== Mus musculus Ighg3 Ig gamma-3 chain C region [P03987] ==

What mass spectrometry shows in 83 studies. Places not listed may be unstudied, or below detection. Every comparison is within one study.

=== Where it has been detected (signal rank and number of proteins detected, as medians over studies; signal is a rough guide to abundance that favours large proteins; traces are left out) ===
- cerebrospinal fluid [rank 100 of 1900 (4 studies, 53 to 120)]
- synovial fluid [rank 130 of 2000 (1 study)]
- thoracic aorta [rank 260 of 7900 (1 study)]
- cecal submucosal edema [rank 230 of 2100 (1 study)]
- peritoneal fluid [rank 71 of 160 (1 study)]
- bronchoalveolar lavage fluid [rank 130 of 250 (2 studies, 67 to 190)]
- gonadal white adipose tissue [rank 330 of 1000 (1 study)]
- adipose tissue [rank 1100 of 6500 (1 study)]
- aorta [rank 820 of 3200 (4 studies, 450 to 2700)]
- skin [rank 1400 of 5400 (2 studies, 730 to 2000)]
- lung [rank 1600 of 7100 (6 studies, 670 to 3500)]
- soleus muscle [rank 1400 of 5000 (3 studies, 1300 to 2000)]
- heart [rank 1300 of 3900 (14 studies, middle half 1100 to 1600)]
- gonadal white adipocytes [rank 2000 of 7600 (1 study)]
- left ventricle [rank 1300 of 2600 (2 studies, 240 to 2300)]
- rectus femoris muscle [rank 1400 of 2700 (1 study)]
- skeletal muscle [rank 1700 of 3700 (4 studies, 1300 to 2100)]
- tibialis anterior muscle [rank 1500 of 2800 (1 study)]
- stomach [rank 2600 of 8000 (2 studies, 2200 to 3000)]
- gastrocnemius muscle [rank 2100 of 4700 (2 studies, 1800 to 2400)]
- intestine [rank 2100 of 4500 (3 studies, 1200 to 3900)]
- quadriceps muscle [rank 2200 of 4700 (2 studies, 2100 to 2200)]
- olfactory bulb [rank 1900 of 3600 (1 study)]
- brown adipose tissue [rank 1800 of 3000 (2 studies, 1600 to 2000)]
- colon [rank 2900 of 7500 (1 study)]
- liver [rank 2500 of 5700 (16 studies, middle half 2000 to 2900)]
- spleen [rank 3000 of 7900 (4 studies, 460 to 4500)]
- hippocampus [rank 2700 of 6700 (3 studies, 2700 to 3100)]
- splenic red pulp macrophages [rank 2700 of 6400 (1 study)]
- right ventricle [rank 2500 of 4900 (1 study)]
- cortex [rank 2400 of 4600 (2 studies, 960 to 3900)]
- kidney glomerulus [rank 3800 of 8800 (1 study)]
- cardiomyocytes [rank 3100 of 5500 (1 study)]
- testis [rank 3500 of 6600 (2 studies, 3200 to 3900)]
- pancreas [rank 4000 of 7900 (1 study)]
- brain [rank 3800 of 6000 (3 studies, 1700 to 5400)]
- peritoneal macrophages [rank 4700 of 6800 (1 study)]

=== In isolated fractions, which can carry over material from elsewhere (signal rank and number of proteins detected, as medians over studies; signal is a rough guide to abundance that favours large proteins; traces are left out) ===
- blood serum, chylomicrons [rank 29 of 320 (1 study)]
- blood serum, VLDL [rank 57 of 960 (1 study)]
- blood serum, HDL [rank 48 of 610 (1 study)]
- Engelbreth-Holm-Swarm sarcoma, extracellular matrix [rank 310 of 1600 (1 study)]
- heart, membranes [rank 670 of 2700 (1 study)]

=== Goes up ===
- aorta of Ldlr-deficient mice | high-fat diet vs regular chow diet, 3 months | 1.7× (n=4)
- aorta of Ldlr-deficient mice | high-fat diet vs regular chow diet, 6 months | 3.4× (n=4)
- blood plasma of C57BL/6 (Black) mice | 12 days after Trypanosoma brucei brucei infection vs before infection, in control Black mice | 12× (n=3)
- blood plasma of haptoglobin-knockout mice | 12 days after Trypanosoma brucei brucei infection vs before infection, in haptoglobin-knockout mice | 18× (n=3)
- kidney of adult mice | unilateral ureteral obstruction vs sham operation | quantified only in UUO (n=5)
- lung tissue of mice | bleomycin vs saline, in Vcan heterozygous mice | quantified only in Vcan+/- bleomycin (n=3)
- pancreas of mice | cerulein-induced acute pancreatitis vs sham | 2.8× (n=6)
- spleen of C57BL/6J mice | 8 weeks vs 4 weeks of age | 2.6× (n=10)

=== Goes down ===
- B cells purified from lymph nodes of adult C57BL/6 mice | anti-IgM (40 h) vs naive | quantified only in naive (n=3)
- B cells purified from lymph nodes of adult C57BL/6 mice | anti-IgM + anti-CD40 (40 h) vs naive | quantified only in naive (n=3)
- B cells purified from lymph nodes of adult C57BL/6 mice | anti-IgM + IL-4 (40 h) vs naive | quantified only in naive (n=3)
- blood plasma of haptoglobin-knockout mice | 5 days after Trypanosoma brucei brucei infection vs before infection, in haptoglobin-knockout mice | 1.6× (n=4)
- kidney of C57BL/6J mice | 4 weeks vs 1 week of age | quantified only in 1 week (n=10)
- livers of adult female mice after 24 h fasting | hepatocyte Tsc1 knockout vs wild type | 1.6× (n=4)
- spleen of C57BL/6J mice | 4 weeks vs 1 week of age | 2.3× (n=10)

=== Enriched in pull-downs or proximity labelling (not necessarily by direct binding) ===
- pull-downs with avidin beads from mouse liver lysate | RACK2 pull-down vs beads without RACK2, both with 10 uM KIKIC peptide | 2.6× (n=2)

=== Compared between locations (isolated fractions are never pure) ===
- Mus musculus | kidney vs brain | 1.9× higher (n=2)
- Mus musculus nuclear extract | kidney vs liver, ZT4 | 2.3× higher (n=3)
- Mus musculus nuclear extract | kidney vs liver, ZT7 | 3.3× higher (n=3)
- Mus musculus nuclear extract | lung vs liver, ZT7 | 2.4× higher (n=3)